== Aida (Axin interactor, dorsalization-associated protein), Mus musculus ==

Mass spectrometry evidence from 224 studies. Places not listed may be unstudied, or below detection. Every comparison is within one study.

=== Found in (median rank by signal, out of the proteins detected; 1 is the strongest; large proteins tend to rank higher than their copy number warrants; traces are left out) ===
  cortex — #1800 of 6700 (1 study)
  embryo head — #1900 of 7400 (1 study)
  pericytes — #1700 of 5000 (1 study)
  hypothalamus — #2200 of 6700 (4 studies, 1800 to 3800)
  reticulocytes — #1300 of 2500 (1 study)
  calvarial osteoblasts — #1900 of 4800 (1 study)
  oocytes and preimplantation embryos — #1400 of 2600 (1 study)
  pancreas — #2500 of 7900 (1 study)
  nucleus accumbens — #2200 of 5400 (1 study)
  B cells — #2400 of 6000 (1 study)
  thalamus — #2800 of 8800 (1 study)
  frontal cortex — #2300 of 5400 (2 studies, 2100 to 2400)
  muscle stem cells — #2400 of 5900 (2 studies, 1500 to 3200)
  cerebellum — #2600 of 6600 (5 studies, 1700 to 3900)
  striatum — #2800 of 7200 (4 studies, 2300 to 3800)
  subcutaneous adipose tissue — #3100 of 8700 (1 study)
  ML-1 cells — #2800 of 7000 (1 study)
  late 2-cell embryo — #2400 of 5200 (2 studies, 2100 to 2800)
  skin fibroblasts — #2500 of 5400 (1 study)
  C2C12 cells — #2700 of 6100 (2 studies, 2400 to 3000)
  visceral adipose tissue — #3300 of 8700 (1 study)
  kidney glomerulus — #3300 of 8800 (1 study)
  γδT17 cells — #2800 of 6100 (1 study)
  ovary — #3200 of 7900 (1 study)
  gonadal white adipocytes — #3100 of 7600 (1 study)
  brainstem — #2100 of 3300 (1 study)
  late 1-cell embryo — #2600 of 5200 (2 studies, 2100 to 3100)
  embryonic fibroblasts — #2900 of 6600 (16 studies, middle half 2300 to 3400)
  forebrain — #3200 of 7600 (1 study)
  peripheral nerve — #2000 of 2900 (1 study)
  fibroblasts — #3300 of 7900 (1 study)
  MII oocytes — #2700 of 5200 (2 studies, 2000 to 3400)
  aorta — #2600 of 4800 (1 study)
  full-grown oocytes — #2200 of 3400 (1 study)
  pancreatic islets — #3500 of 8400 (3 studies, 2600 to 3700)
  hippocampus — #2900 of 5800 (17 studies, middle half 2600 to 3100)
  bone marrow-derived macrophages — #3000 of 6300 (5 studies, 1300 to 4000)
  brain — #3100 of 6700 (18 studies, middle half 2600 to 3400)
  podocytes — #3300 of 7400 (1 study)
  lung — #3400 of 7900 (7 studies, 1700 to 5100)
  skeletal muscle — #3400 of 7500 (2 studies, 2500 to 4300)
  sciatic nerve — #3200 of 6700 (4 studies, 2900 to 4300)
  NIH-3T3 cells — #3200 of 6800 (3 studies, 3100 to 3500)
  glomerulus — #3100 of 6200 (2 studies, 2400 to 3800)
  thoracic aorta — #3500 of 7900 (1 study)
  liver endothelial cells — #2500 of 4100 (1 study)
  mast cells — #3200 of 6600 (1 study)
  retina — #3100 of 6100 (5 studies, 1800 to 5300)
  hepatoma cells — #3700 of 8600 (1 study)
  hippocampal neurons — #3600 of 8000 (1 study)
  mIMCD3 cells — #3000 of 5500 (1 study)
  prefrontal cortex — #3100 of 5600 (4 studies, 2600 to 3800)
  cortical neurons — #3200 of 6000 (5 studies, 2700 to 3600)
  oocytes — #2500 of 3700 (3 studies, 1800 to 3700)
  dorsal root ganglion — #3900 of 8800 (2 studies, 3700 to 4000)
  adipose tissue — #3300 of 6500 (1 study)
  iKras PDAC cells — #3000 of 5100 (1 study)
  cultured hippocampal neurons — #2700 of 4400 (1 study)
  testis — #3700 of 7800 (4 studies, 3300 to 3800)
  T-cell blasts — #2700 of 4100 (1 study)
  colon — #3900 of 8800 (3 studies, 2900 to 5600)
  C2C12 myotubes — #2600 of 3800 (3 studies, 2100 to 4800)
  primary myoblasts — #3300 of 6000 (1 study)
  epididymal white adipose tissue — #3400 of 6200 (3 studies, 2900 to 4400)
  spleen — #4000 of 8300 (5 studies, 3000 to 5600)
  cortical astrocytes — #3500 of 6500 (1 study)
  Hepa 1-6 cells — #3800 of 7800 (1 study)
  spinal cord — #3200 of 5300 (2 studies, 2100 to 4300)
  MEF cells — #3200 of 5100 (1 study)
  spinal cord stem cell cultures — #3900 of 7700 (1 study)
  Th17 cells — #3500 of 6000 (1 study)
  small intestine — #3800 of 6900 (1 study)
  peritoneal macrophages — #3800 of 6800 (1 study)
  cortical neurons (Mus musculus with West Nile virus) — #3200 of 4800 (1 study)
  brain endothelial cells — #3500 of 5500 (3 studies, 2600 to 4300)
  bEnd.3 cells — #3400 of 5300 (2 studies, 3200 to 3700)
  glomeruli — #4700 of 9700 (1 study)
  cultured microglia — #4000 of 7000 (1 study)
  activated B cells — #4200 of 7800 (2 studies, 4000 to 4500)
  primary neurons — #4600 of 9200 (1 study)
  cerebral cortex — #4100 of 7000 (5 studies, 2400 to 5000)
  AML12 cells — #3700 of 5800 (2 studies, 2500 to 5000)
  J774A.1 cells — #3800 of 5900 (1 study)
  anterior presomitic mesoderm — #4300 of 7500 (1 study)
  spermatocytes — #4100 of 7000 (1 study)
  pancreatic cancer cells — #4200 of 7100 (1 study)
  tenocytes — #3900 of 6200 (1 study)
  cytotoxic T cells — #4100 of 6600 (1 study)
  lung tumor — #3800 of 5500 (1 study)
  CD4+ T cells — #4100 of 6600 (4 studies, 3600 to 4700)
  RAW264.7 cells — #4000 of 6200 (1 study)
  gonadal adipose tissue — #4100 of 6400 (1 study)
  somites — #4500 of 7500 (1 study)
  subcutaneous white adipose tissue — #4100 of 6100 (3 studies, 2600 to 4400)
  E0771 cells — #4100 of 6000 (1 study)
  CD8+ T cells — #4400 of 6900 (5 studies, 2900 to 5200)
  posterior presomitic mesoderm — #4600 of 7400 (1 study)
  brown adipose tissue — #4100 of 6000 (3 studies, 3100 to 4100)
  MutuDC cells — #4400 of 6400 (1 study)
  B16-F10 cells — #4800 of 7400 (1 study)
  spermatogonia — #4700 of 7300 (1 study)
  spinal cord macrophages — #5100 of 8400 (1 study)
  stomach — #5100 of 8000 (2 studies, 4900 to 5300)
  thymus — #5100 of 7900 (2 studies, 4700 to 5500)
  neuroblastoma tumor — #5200 of 8200 (2 studies, 3900 to 6500)
  T cells — #5000 of 7400 (1 study)
  pluripotent stem cells — #4900 of 7000 (1 study)
  liver — #5500 of 8500 (2 studies, 4300 to 6700)
  kidney — #5500 of 8100 (4 studies, 2200 to 6500)
  IMG microglial cells — #5600 of 8100 (1 study)

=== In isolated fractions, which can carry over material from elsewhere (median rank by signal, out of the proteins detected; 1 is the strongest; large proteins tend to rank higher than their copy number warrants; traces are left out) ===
  T-cell blasts, T-cell immunological synaptosomes — #790 of 3300 (1 study)

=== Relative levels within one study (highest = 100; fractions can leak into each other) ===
  MII oocytes 100, 8-cell embryo 96, late 1-cell embryo 92, late 2-cell embryo 86, down to blastocyst 40
  brain 100, kidney 37, liver 33
  fractions of neural stem cells: nucleus 100, whole 75, cytosol 50
  fractions of 4T1 cells: small extracellular vesicles 100, motile vesicles 52, blebbisomes 25, large extracellular vesicles 20, down to 2800 g pellet 6

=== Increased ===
  primary B cells from mouse lymph nodes, activated in culture | rapamycin vs no rapamycin, both with anti-IgM + anti-CD40 + IL-4 | 1.7x (n=3)
  cytoplasmic fraction of bone marrow cells from INR leukemic mice co-cultured with bone marrow endothelial cells | Compound 27 Elovl1 inhibitor (5 days) vs vehicle | 1.6x (n=3)
  cortex of E15.5 mouse embryos | Yamanaka factor induction (i4F-NES) vs control | 1.9x (n=4)
  mouse EPP2 pancreatic cancer cells with doxycycline-induced Cas9 | 50 nM rapamycin (40 h) vs DMSO in control cells | 1.5x (n=5)
  mouse EPP2 pancreatic cancer cells with doxycycline-induced Cas9 | 50 nM rapamycin (40 h) vs DMSO in Ctu1 knockout cells | 1.6x (n=5)
  mouse EPP2 pancreatic cancer cells with doxycycline-induced Cas9 | 50 nM rapamycin (40 h) vs DMSO in Elp3 knockout cells | 1.6x (n=5)
  mouse embryonic stem cell-derived gastruloids | 120 h vs 0 h | quantified only in 120 h (n=3)
  heart tissue of mice | heterozygous Chchd10 mutant knock-in vs wild type | 1.5x (n=4)
  NP-40 soluble fraction of left ventricles of 14-17 week old mice | Rbm20 R636Q knock-in vs wild type | 1.5x (n=6)
  mouse Hepa1-6 hepatoma cells | 6-AN/Cys@ZIF-8 (24 h) vs untreated | 1.9x (n=4)
  primary hepatocytes isolated from mouse liver, cultured | Lrrc58 siRNA B vs scramble siRNA | 1.4x (n=5)
  mouse kidney medullary (KM) cells | ethanol vs untreated, in Bbs4 knockout cells | quantified only in Bbs4 KO EtOH (n=3)
  cytoplasmic fraction of livers from 3-month-old C57BL/6 mice | hepatocyte-specific Atg7 knockout vs control | 4.4x
  quiescent primary lung fibroblasts from mice, grown to confluence in culture | 32 °C vs 37 °C, both in 350 mOsm/l medium | 1.5x (n=2)
  macrophages differentiated in culture from mouse Hoxb8 progenitors with M-CSF | poly(I:C) (10 µg/ml, 24 h) vs untrained | 1.6x (n=4)
  neocortex lysate of CD-1 mice | E15.5 vs E14 | 1.9x (n=3)
  oocytes isolated from mouse ovaries | postnatal day 5 vs day 2 | 1.8x (n=6)
  oocytes isolated from mouse ovaries | postnatal day 15 vs day 10 | 2.6x (n=6)

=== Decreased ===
  primary B cells from mouse lymph nodes, activated in culture | LPS + IL-4 stimulation vs naive | 1.7x (n=3)
  primary B cells from mouse lymph nodes | activated vs naive | 3.1x (n=3)
  B cells purified from lymph nodes of adult C57BL/6 mice | anti-CD40 + IL-4 (40 h) vs naive | 2.3x (n=3)
  B cells purified from lymph nodes of adult C57BL/6 mice | anti-IgM (40 h) vs naive | 2.9x (n=3)
  B cells purified from lymph nodes of adult C57BL/6 mice | anti-IgM + anti-CD40 (40 h) vs naive | 2.5x (n=3)
  B cells purified from lymph nodes of adult C57BL/6 mice | anti-IgM + anti-CD40 + IL-4 (40 h) vs naive | 3x (n=3)
  B cells purified from lymph nodes of adult C57BL/6 mice | anti-IgM + IL-4 (40 h) vs naive | 2.7x (n=3)
  membrane fraction of bone marrow cells from INR leukemic mice cultured ex vivo | methyl beta-cyclodextrin (6 h) vs vehicle | 1.6x (n=3)
  C2C12 mouse myotubes | sorafenib vs DMSO | 2.4x (n=3)
  decellularized extracellular matrix of colon from mice | DSS colitis day 80 vs healthy | 2.6x (n=5)
  medium conditioned for 24 h by gonadal white adipose tissue adipocytes from high-fat-diet-fed mice | medium from Atg7 knockout adipocytes vs medium from wild type adipocytes, both on high-fat diet | 2x (n=4)
  intestinal epithelial cells isolated from the colon of mice | wild-type Citrobacter rodentium infection vs uninfected | 1.4x (n=2)
  kidney of C57BL/6J mice | 4 weeks vs 1 week of age | 1.7x (n=10)
  mouse embryonic fibroblast (MEF) cells | osmotic stress (sucrose 450 mosm/L, 24 h) vs control medium, both mock transfected | 1.9x (n=5)
  mouse embryonic fibroblast (MEF) cells | osmotic stress (sucrose 450 mosm/L, 24 h) vs control medium, both Bpgm knockdown | 1.6x (n=5)
  allograft tumors of mouse melanoma cells grown in C57BL/6 mice | Ndufs4 knockout vs non-targeting control | 1.3x (n=4)
  oocyte-like cells (mini-oocytes) induced in culture from mouse embryonic stem cells vs fully grown oocytes collected from ovaries of mice | 4F mini-oocytes (day 21) vs in vivo fully grown oocytes | quantified only in In vivo oocytes (n=3)
  pancreatic islets of female mice | beta-cell Vps41 knockout vs floxed control | 1.6x (n=3)

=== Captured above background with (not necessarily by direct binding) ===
  streptavidin pull-downs of biotinylated proteins from mouse cortical neurons | PSD95 turboID vs no turboID | quantified only in PSD95 turboID (n=2)

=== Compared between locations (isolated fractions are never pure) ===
  extracellular vesicles from mouse 4T1 breast cancer cells | MoVes vs small EVs | 1.7x lower (n=3)
  extracellular vesicles from mouse 4T1 breast cancer cells | MoVes vs large EVs | 2.1x higher (n=3)
  Mus musculus | dorsal spinal cord vs dorsal root ganglia | 1.5x higher (n=6)
  Mus musculus | kidney vs brain | 2.8x lower (n=2)
  Mus musculus | liver vs brain | 3x lower (n=2)
  Mus musculus nuclear extract | lung vs liver, ZT7 | 3.8x higher (n=3)
  Mus musculus nuclear extract | lung vs liver, ZT10 | 5.5x higher (n=3)
  mouse neural stem cells | nucleus vs cytosol | 1.8x higher (n=4)
  Mus musculus T-cell blasts | TIS vs parental cell lysate | 12x higher (n=3)
  Mus musculus T-cell blasts | exosomes vs parental cell lysate | 12x higher (n=3)
  Mus musculus T-cell blasts | TIS vs parental cell lysate | 29x higher (n=3)
  Mus musculus T-cell blasts | exosomes vs parental cell lysate | 6.4x higher (n=3)